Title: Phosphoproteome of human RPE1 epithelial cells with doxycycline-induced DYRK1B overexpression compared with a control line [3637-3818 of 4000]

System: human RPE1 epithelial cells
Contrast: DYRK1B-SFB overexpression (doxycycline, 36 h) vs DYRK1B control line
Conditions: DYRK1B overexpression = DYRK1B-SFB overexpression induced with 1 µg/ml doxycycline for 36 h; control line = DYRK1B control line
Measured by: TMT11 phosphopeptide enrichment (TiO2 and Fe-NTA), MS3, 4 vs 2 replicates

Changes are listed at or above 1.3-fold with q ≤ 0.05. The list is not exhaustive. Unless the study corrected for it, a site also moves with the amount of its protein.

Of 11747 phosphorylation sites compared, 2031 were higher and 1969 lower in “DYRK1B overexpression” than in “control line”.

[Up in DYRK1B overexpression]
Inactive rhomboid protein 1 (RHBDF1 S76) [Q96CC6]: 1.4x, 4/4 agree; Piezo-type mechanosensitive ion channel component 1 (PIEZO1 T1644) [Q92508]: 1.4x, 4/4 agree; Centriolar coiled-coil protein of 110 kDa (CCP110 S641) [O43303]: 1.4x, 4/4 agree; ETS-related transcription factor Elf-1 (ELF1 S334) [P32519]: 1.4x, 4/4 agree; Afadin (AFDN S1173) [P55196]: 1.4x, 4/4 agree; Protein FAM53C (FAM53C S232) [Q9NYF3]: 1.4x, 4/4 agree; Leucine zipper protein 1 (LUZP1 S878) [Q86V48]: 1.4x, 4/4 agree; Bridge-like lipid transfer protein family member 1 (BLTP1 S4369) [Q2LD37]: 1.4x, 4/4 agree; Small ribosomal subunit protein uS11 (RPS14 S139) [P62263]: 1.4x, 4/4 agree; All-trans-retinol 13,14-reductase (RETSAT S484) [Q6NUM9]: 1.4x, 4/4 agree; Leucine zipper protein 1 (LUZP1 S570) [Q86V48]: 1.4x, 4/4 agree; Serine/arginine repetitive matrix protein 2 (SRRM2 S1541) [Q9UQ35]: 1.4x, 4/4 agree; Kinesin light chain 1 (KLC1 S524) [Q07866]: 1.4x, 4/4 agree; BAG family molecular chaperone regulator 3 (BAG3 S269) [O95817]: 1.4x, 4/4 agree; Neurofibromin (NF1 S2523) [P21359]: 1.4x, 4/4 agree; Endonuclease/exonuclease/phosphatase family domain-containing protein 1 (EEPD1 S21) [Q7L9B9]: 1.4x, 4/4 agree; RAC-alpha serine/threonine-protein kinase (AKT1 S129) [P31749]: 1.4x, 4/4 agree; Ral guanine nucleotide dissociation stimulator-like 3 (RGL3 S569 and/or S573) [Q3MIN7]: 1.4x, 4/4 agree; Beta-1-syntrophin (SNTB1 S87) [Q13884]: 1.4x, 4/4 agree; B-cell CLL/lymphoma 7 protein family member A (BCL7A S207) [Q4VC05]: 1.4x, 4/4 agree; Synergin gamma (SYNRG S1075) [Q9UMZ2]: 1.4x, 4/4 agree; G-protein-signaling modulator 1 (GPSM1 S471) [Q86YR5]: 1.4x, 4/4 agree; Inactive tyrosine-protein kinase PEAK1 (PEAK1 S389) [Q9H792]: 1.4x, 4/4 agree; Transcriptional enhancer factor TEF-1 (TEAD1 S9) [P28347]: 1.4x, 4/4 agree; Protein Niban 2 (NIBAN2 S665) [Q96TA1]: 1.4x, 4/4 agree; E3 ubiquitin-protein ligase HERC2 (HERC2 S1942) [O95714]: 1.4x, 4/4 agree; Synergin gamma (SYNRG S1082) [Q9UMZ2]: 1.4x, 4/4 agree.
Phostensin (PPP1R18 S195) [Q6NYC8]: 1.4x, 4/4 agree; Cyclic AMP-dependent transcription factor ATF-2 (ATF2 S328) [P15336]: 1.4x, 4/4 agree; Junctophilin-2 (JPH2 S486) [Q9BR39]: 1.3x, 4/4 agree; Protein Smaug homolog 2 (SAMD4B S592) [Q5PRF9]: 1.3x, 4/4 agree; Nucleolar and coiled-body phosphoprotein 1 (NOLC1 T610) [Q14978]: 1.3x, 4/4 agree; Protein ITPRID2 (ITPRID2 S320) [P28290]: 1.3x, 4/4 agree; Sterol O-acyltransferase 1 (SOAT1 S8) [P35610]: 1.3x, 4/4 agree; SAFB-like transcription modulator (SLTM S550) [Q9NWH9]: 1.3x, 4/4 agree; Tricarboxylate transport protein, mitochondrial (SLC25A1 S156) [P53007]: 1.3x, 4/4 agree; Plakophilin-2 (PKP2 S154) [Q99959]: 1.3x, 4/4 agree; Zinc finger protein GLI2 (GLI2 S1014) [P10070]: 1.3x, 4/4 agree; Pinin (PNN S100) [Q9H307]: 1.3x, 4/4 agree; Heat shock 70 kDa protein 4 (HSPA4 S647) [P34932]: 1.3x, 4/4 agree; Serine/arginine-rich splicing factor 10 (SRSF10 S107) [O75494]: 1.3x, 4/4 agree; KN motif and ankyrin repeat domain-containing protein 2 (KANK2 S375) [Q63ZY3]: 1.3x, 4/4 agree; Protein HEXIM2 (HEXIM2 S29) [Q96MH2]: 1.3x, 4/4 agree; Protein TASOR (TASOR S971) [Q9UK61]: 1.3x, 4/4 agree; Disheveled-associated activator of morphogenesis 2 (DAAM2 S1050) [Q86T65]: 1.3x, 4/4 agree; Rho guanine nucleotide exchange factor 7 (ARHGEF7 S694) [Q14155]: 1.3x, 4/4 agree; Paxillin (PXN S303) [P49023]: 1.3x, 4/4 agree; AP2-associated protein kinase 1 (AAK1 S21) [Q2M2I8]: 1.3x, 4/4 agree; Lysine-specific demethylase 3B (KDM3B S1253) [Q7LBC6]: 1.3x, 4/4 agree; Interleukin-6 receptor subunit beta (IL6ST S667) [P40189]: 1.3x, 4/4 agree; Zinc transporter ZIP10 (SLC39A10 T536) [Q9ULF5]: 1.3x, 4/4 agree; RalA-binding protein 1 (RALBP1 S92 and/or S93) [Q15311]: 1.3x, 4/4 agree; Protein kinase C and casein kinase substrate in neurons protein 3 (PACSIN3 S354) [Q9UKS6]: 1.3x, 4/4 agree; Mitogen-activated protein kinase kinase kinase 2 (MAP3K2 S153) [Q9Y2U5]: 1.3x, 4/4 agree.
Protein capicua homolog (CIC S1813) [Q96RK0]: 1.3x, 4/4 agree; Angiomotin (AMOT S714) [Q4VCS5]: 1.3x, 4/4 agree; E3 ubiquitin-protein ligase TRIP12 (TRIP12 S1016) [Q14669]: 1.3x, 4/4 agree; E3 ubiquitin-protein ligase Topors (TOPORS S98) [Q9NS56]: 1.3x, 4/4 agree; Tensin-2 (TNS2 S941) [Q63HR2]: 1.3x, 4/4 agree; RAB11-binding protein RELCH (RELCH S170) [Q9P260]: 1.3x, 4/4 agree; Spectrin beta chain, non-erythrocytic 1 (SPTBN1 S2164) [Q01082]: 1.3x, 4/4 agree; Dedicator of cytokinesis protein 7 (DOCK7 S180) [Q96N67]: 1.3x, 4/4 agree; E3 ubiquitin-protein ligase HECW2 (HECW2 T50) [Q9P2P5]: 1.3x, 4/4 agree; Rho guanine nucleotide exchange factor 2 (ARHGEF2 S643) [Q92974]: 1.3x, 4/4 agree; Transformer-2 protein homolog beta (TRA2B T201) [P62995]: 1.3x, 4/4 agree; Erbin (ERBIN S1015) [Q96RT1]: 1.3x, 4/4 agree; UPF0500 protein C1orf216 (C1orf216 S64) [Q8TAB5]: 1.3x, 4/4 agree; Zinc finger C3HC-type protein 1 (ZC3HC1 S409) [Q86WB0]: 1.3x, 4/4 agree; Histone-lysine N-methyltransferase EHMT2 (EHMT2 T555) [Q96KQ7]: 1.3x, 4/4 agree; Sepiapterin reductase (SPR S213) [P35270]: 1.3x, 4/4 agree; Metastasis-associated protein MTA2 (MTA2 S435) [O94776]: 1.3x, 4/4 agree; Zinc finger and BTB domain-containing protein 1 (ZBTB1 S305) [Q9Y2K1]: 1.3x, 4/4 agree; Uncharacterized protein KIAA1671 (KIAA1671 S1012) [Q9BY89]: 1.3x, 4/4 agree; Tumor protein D54 (TPD52L2 T163) [O43399]: 1.3x, 4/4 agree; Heat shock protein HSP 90-beta (HSP90AB1 S445) [P08238]: 1.3x, 4/4 agree; Rho GTPase-activating protein 21 (ARHGAP21 S459) [Q5T5U3]: 1.3x, 4/4 agree; Ribonucleoprotein PTB-binding 1 (RAVER1 T463) [Q8IY67]: 1.3x, 4/4 agree; Ovostatin homolog 2 (OVOS2 S1355 and/or T1358 and/or T1360) [Q6IE36]: 1.3x, 4/4 agree; GMP reductase 2 (GMPR2 S28) [Q9P2T1]: 1.3x, 4/4 agree; Cadherin-10 (CDH10 T701) [Q9Y6N8]: 1.3x, 4/4 agree; Rho GTPase-activating protein 29 (ARHGAP29 S559) [Q52LW3]: 1.3x, 4/4 agree.
Kinesin light chain 2 (KLC2 S608) [Q9H0B6]: 1.3x, 4/4 agree; SAP30-binding protein (SAP30BP S113) [Q9UHR5]: 1.3x, 4/4 agree; Golgi-specific brefeldin A-resistance guanine nucleotide exchange factor 1 (GBF1 S1312) [Q92538]: 1.3x, 4/4 agree; Forkhead box protein S1 (FOXS1 S138) [O43638]: 1.3x, 4/4 agree; F-box/LRR-repeat protein 20 (FBXL20 T417) [Q96IG2]: 1.3x, 4/4 agree; Triosephosphate isomerase (TPI1 T176) [P60174]: 1.3x, 4/4 agree; Disabled homolog 2-interacting protein (DAB2IP S702) [Q5VWQ8]: 1.3x, 4/4 agree; Eukaryotic translation initiation factor 4 gamma 3 (EIF4G3 S230) [O43432]: 1.3x, 4/4 agree; Bromodomain adjacent to zinc finger domain protein 1A (BAZ1A S1281) [Q9NRL2]: 1.3x, 4/4 agree; PEST proteolytic signal-containing nuclear protein (PCNP T139) [Q8WW12]: 1.3x, 4/4 agree.

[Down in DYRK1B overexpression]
Deoxynucleotidyltransferase terminal-interacting protein 2 (DNTTIP2 T232) [Q5QJE6]: 1.3x, 4/4 agree; Sec1 family domain-containing protein 1 (SCFD1 S303) [Q8WVM8]: 1.3x, 4/4 agree; Actin filament-associated protein 1 (AFAP1 S265) [Q8N556]: 1.3x, 4/4 agree; Ras-specific guanine nucleotide-releasing factor RalGPS2 (RALGPS2 S343) [Q86X27]: 1.3x, 4/4 agree; Prelamin-A/C (LMNA S277) [P02545]: 1.3x, 4/4 agree; Protein FAM83D (FAM83D S462) [Q9H4H8]: 1.3x, 4/4 agree; Protein FAM133B (FAM133B S82) [Q5BKY9]: 1.3x, 4/4 agree; Protein DEK (DEK S32) [P35659]: 1.3x, 4/4 agree; Nuclear factor related to kappa-B-binding protein (NFRKB S1291) [Q6P4R8]: 1.3x, 4/4 agree; Heat shock factor protein 1 (HSF1 S303 and/or S307) [Q00613]: 1.3x, 4/4 agree; Microtubule-associated protein 1A (MAP1A S1762) [P78559]: 1.3x, 4/4 agree; Condensin complex subunit 3 (NCAPG S674) [Q9BPX3]: 1.3x, 4/4 agree; RNA polymerase-associated protein CTR9 homolog (CTR9 S970) [Q6PD62]: 1.3x, 4/4 agree; Arfaptin-1 (ARFIP1 S132) [P53367]: 1.3x, 4/4 agree; Transcription factor JunB (JUNB S251) [P17275]: 1.3x, 4/4 agree; DNA ligase 1 (LIG1 T195) [P18858]: 1.3x, 4/4 agree; Peptidyl-prolyl cis-trans isomerase FKBP10 (FKBP10 Y69 and/or T72) [Q96AY3]: 1.3x, 4/4 agree; Transcription elongation factor SPT5 (SUPT5H S666) [O00267]: 1.3x, 4/4 agree.
Telomere-associated protein RIF1 (RIF1 S1008) [Q5UIP0]: 1.3x, 4/4 agree; Zinc finger CCCH domain-containing protein 13 (ZC3H13 S875) [Q5T200]: 1.3x, 4/4 agree; Unhealthy ribosome biogenesis protein 2 homolog (URB2 T455 and/or T459 and/or Y460) [Q14146]: 1.3x, 4/4 agree; NFATC2-interacting protein (NFATC2IP S84) [Q8NCF5]: 1.3x, 4/4 agree; AT-rich interactive domain-containing protein 1A (ARID1A S233) [O14497]: 1.3x, 4/4 agree; Zinc finger CCCH domain-containing protein 13 (ZC3H13 S207) [Q5T200]: 1.3x, 4/4 agree; Dihydropyrimidinase-related protein 3 (DPYSL3 T524) [Q14195]: 1.3x, 4/4 agree; 3'-5' RNA helicase YTHDC2 (YTHDC2 S1090) [Q9H6S0]: 1.3x, 4/4 agree; Mitogen-activated protein kinase-binding protein 1 (MAPKBP1 S761) [O60336]: 1.3x, 4/4 agree; 17S U2 SnRNP complex component HTATSF1 (HTATSF1 S498) [O43719]: 1.3x, 4/4 agree; Remodeling and spacing factor 1 (RSF1 S1282) [Q96T23]: 1.3x, 4/4 agree; Transcription cofactor vestigial-like protein 4 (VGLL4 S52) [Q14135]: 1.3x, 4/4 agree; Lamina-associated polypeptide 2, isoforms beta/gamma (TMPO S180) [P42167]: 1.3x, 4/4 agree; Kinesin light chain 2 (KLC2 S556) [Q9H0B6]: 1.3x, 4/4 agree; Bifunctional polynucleotide phosphatase/kinase (PNKP T118) [Q96T60]: 1.3x, 4/4 agree; Protein FAM83H (FAM83H S523) [Q6ZRV2]: 1.3x, 4/4 agree; Activated RNA polymerase II transcriptional coactivator p15 (SUB1 S118) [P53999]: 1.3x, 4/4 agree; Band 4.1-like protein 4B (EPB41L4B S401) [Q9H329]: 1.3x, 4/4 agree.
Leucine zipper putative tumor suppressor 2 (LZTS2 S570) [Q9BRK4]: 1.3x, 4/4 agree; Caskin-2 (CASKIN2 S695) [Q8WXE0]: 1.3x, 4/4 agree; Glyceraldehyde-3-phosphate dehydrogenase (GAPDH S210) [P04406]: 1.3x, 4/4 agree; Tensin-1 (TNS1 S1418) [Q9HBL0]: 1.3x, 4/4 agree; Negative elongation factor B (NELFB S557) [Q8WX92]: 1.3x, 4/4 agree; PH domain leucine-rich repeat-containing protein phosphatase 1 (PHLPP1 S425) [O60346]: 1.3x, 4/4 agree; Probable E3 ubiquitin-protein ligase HERC1 (HERC1 S2720) [Q15751]: 1.3x, 4/4 agree; GATOR1 complex protein DEPDC5 (DEPDC5 S445) [O75140]: 1.3x, 4/4 agree; Lysine-specific histone demethylase 1A (KDM1A S849) [O60341]: 1.3x, 4/4 agree; Protein deacetylase HDAC6 (HDAC6 S22) [Q9UBN7]: 1.3x, 4/4 agree; PAN2-PAN3 deadenylation complex subunit PAN3 (PAN3 S354) [Q58A45]: 1.3x, 4/4 agree; Nucleosome assembly protein 1-like 4 (NAP1L4 S5) [Q99733]: 1.3x, 4/4 agree; Probable RNA-binding protein 23 (RBM23 S149) [Q86U06]: 1.3x, 4/4 agree; Nuclear mitotic apparatus protein 1 (NUMA1 S169) [Q14980]: 1.3x, 4/4 agree; Neuroblast differentiation-associated protein AHNAK (AHNAK S5731) [Q09666]: 1.3x, 4/4 agree; DNA-3-methyladenine glycosylase (MPG S78) [P29372]: 1.3x, 4/4 agree; FUN14 domain-containing protein 2 (FUNDC2 S151) [Q9BWH2]: 1.3x, 4/4 agree; MAP/microtubule affinity-regulating kinase 3 (MARK3 S469) [P27448]: 1.3x, 4/4 agree.
Prelamin-A/C (LMNA S12) [P02545]: 1.3x, 4/4 agree; PHD finger protein 3 (PHF3 S1614) [Q92576]: 1.3x, 4/4 agree; RNA demethylase ALKBH5 (ALKBH5 Y367) [Q6P6C2]: 1.3x, 4/4 agree; Large proline-rich protein BAG6 (BAG6 S973) [P46379]: 1.3x, 4/4 agree; Splicing factor, arginine/serine-rich 19 (SCAF1 S965) [Q9H7N4]: 1.3x, 4/4 agree; Origin recognition complex subunit 1 (ORC1 T375) [Q13415]: 1.3x, 4/4 agree; Ubiquitin-conjugating enzyme E2 E2 (UBE2E2 S18) [Q96LR5]: 1.3x, 4/4 agree; Forkhead box protein K1 (FOXK1 S223) [P85037]: 1.3x, 4/4 agree; Little elongation complex subunit 1 (ICE1 S533) [Q9Y2F5]: 1.3x, 4/4 agree; Phostensin (PPP1R18 S175) [Q6NYC8]: 1.3x, 4/4 agree; GAS2-like protein 3 (GAS2L3 S570) [Q86XJ1]: 1.3x, 4/4 agree; A-kinase anchor protein 17A (AKAP17A S611) [Q02040]: 1.3x, 4/4 agree; Serine/threonine-protein kinase LATS2 (LATS2 T406) [Q9NRM7]: 1.3x, 4/4 agree; Guanine nucleotide-binding protein-like 1 (GNL1 S51) [P36915]: 1.3x, 4/4 agree; Transcription initiation factor IIB (GTF2B S92) [Q00403]: 1.3x, 4/4 agree; Eukaryotic translation initiation factor 3 subunit A (EIF3A S881) [Q14152]: 1.3x, 4/4 agree; Serine/arginine repetitive matrix protein 2 (SRRM2 S2272) [Q9UQ35]: 1.3x, 4/4 agree; DNA replication licensing factor MCM3 (MCM3 T674) [P25205]: 1.3x, 4/4 agree.
BAR/IMD domain-containing adapter protein 2 (BAIAP2 S366) [Q9UQB8]: 1.3x, 4/4 agree; Cyclin-K (CCNK S340) [O75909]: 1.3x, 4/4 agree; Probable JmjC domain-containing histone demethylation protein 2C (JMJD1C S943) [Q15652]: 1.3x, 4/4 agree; U3 small nucleolar RNA-associated protein 18 homolog (UTP18 S210) [Q9Y5J1]: 1.3x, 4/4 agree; Serine/arginine repetitive matrix protein 2 (SRRM2 S782) [Q9UQ35]: 1.3x, 4/4 agree; Nuclear factor 1 C-type (NFIC S277) [P08651]: 1.3x, 4/4 agree; SAFB-like transcription modulator (SLTM S289) [Q9NWH9]: 1.3x, 4/4 agree; Casein kinase I isoform delta (CSNK1D S382) [P48730]: 1.3x, 4/4 agree; MARCKS-related protein (MARCKSL1 S22) [P49006]: 1.3x, 4/4 agree; Cyclin-dependent kinase 12 (CDK12 S1083) [Q9NYV4]: 1.3x, 4/4 agree; SAM and SH3 domain-containing protein 1 (SASH1 T444) [O94885]: 1.3x, 4/4 agree; Zinc finger protein with KRAB and SCAN domains 1 (ZKSCAN1 S13) [P17029]: 1.3x, 4/4 agree; SHC SH2 domain-binding protein 1 (SHCBP1 S42) [Q8NEM2]: 1.3x, 4/4 agree; Catenin delta-1 (CTNND1 S920) [O60716]: 1.3x, 4/4 agree; Myristoylated alanine-rich C-kinase substrate (MARCKS S128) [P29966]: 1.3x, 4/4 agree; DDB1- and CUL4-associated factor 15 (DCAF15 S310) [Q66K64]: 1.3x, 4/4 agree; La-related protein 7 (LARP7 S261) [Q4G0J3]: 1.3x, 4/4 agree; Actin filament-associated protein 1 (AFAP1 S264) [Q8N556]: 1.3x, 4/4 agree.
Spectrin beta chain, non-erythrocytic 1 (SPTBN1 S2138) [Q01082]: 1.3x, 4/4 agree.